Title: Arabidopsis thaliana ABCG35 – ABC transporter G family member 35

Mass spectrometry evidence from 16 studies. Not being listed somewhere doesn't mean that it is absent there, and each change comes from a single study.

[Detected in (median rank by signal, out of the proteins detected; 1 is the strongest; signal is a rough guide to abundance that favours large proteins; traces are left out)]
- root  #1100 of 5700 (6 studies, 680 to 1500)
- shoot  #1400 of 5300 (2 studies, 1100 to 1800)
- seedling  #2000 of 4400 (4 studies, 340 to 2300)

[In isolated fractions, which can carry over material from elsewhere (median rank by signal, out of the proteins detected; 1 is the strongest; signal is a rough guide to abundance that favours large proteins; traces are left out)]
- root, plasma membrane  #140 of 4800 (1 study)

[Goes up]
- imbibed (48 h) vs after-ripened seeds, monosomal fraction [seeds of Arabidopsis thaliana accession Col-0]: quantified only in Col IM mono (n=3)
- nitrogen starvation vs control with nitrogen [Arabidopsis thaliana Col-0 plants]: 4.4× (n=4)
- nitrogen starvation vs control with nitrogen, in atg5 knockout [Arabidopsis thaliana plants]: 3.3× (n=4)
- nitrogen starvation vs control with nitrogen, in atg8 nine-gene mutant [Arabidopsis thaliana plants]: 3.7× (n=4)

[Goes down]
- 24 h white light vs 0 h (etiolated) [whole seedlings of Arabidopsis thaliana Col-0 grown 3 days in the dark]: 1.7× (n=3)
- 72 h white light vs 0 h (etiolated) [whole seedlings of Arabidopsis thaliana Col-0 grown 3 days in the dark]: 3.8× (n=3)
- 96 h white light vs 0 h (etiolated) [whole seedlings of Arabidopsis thaliana Col-0 grown 3 days in the dark]: 6.1× (n=3)
- carbon starvation vs control with carbon [Arabidopsis thaliana Col-0 plants]: 2.3× (n=4)
- carbon starvation vs control with carbon, in atg5 knockout [Arabidopsis thaliana plants]: 2.2× (n=4)

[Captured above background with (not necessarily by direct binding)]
- CASP1-TurboID vs cytosolic TurboID [streptavidin pull-downs from roots of Arabidopsis thaliana seedlings fed biotin]: 11× (n=3)
- TurboID-YFP-LTI6b pull-down vs no-bait background control, in Col-0 [streptavidin pull-downs from 5-day-old Arabidopsis thaliana whole seedlings]: quantified only in Col-0 LTI6b bait (n=3)
- TurboID-YFP-LTI6b pull-down vs no-bait background control, in cesa3je5 [streptavidin pull-downs from 5-day-old Arabidopsis thaliana whole seedlings]: quantified only in je5 LTI6b bait (n=3)
- TurboID-YFP-LTI6b pull-down vs untagged rhm1-1 background [streptavidin pull-downs from biotin-treated rhm1-1 mutant seedlings expressing TurboID-YFP-LTI6b vs streptavidin pull-downs from biotin-treated rhm1-1 mutant seedlings without TurboID construct]: 64× (n=3)
- TurboID-ROP6 pull-down vs TurboID-YFP alone, both mock-treated [streptavidin pull-downs from 7-day-old Arabidopsis thaliana seedlings expressing TurboID-Venus-ROP6 vs streptavidin pull-downs from 7-day-old Arabidopsis thaliana seedlings expressing TurboID-YFP]: quantified only in ROP6 mock (n=3)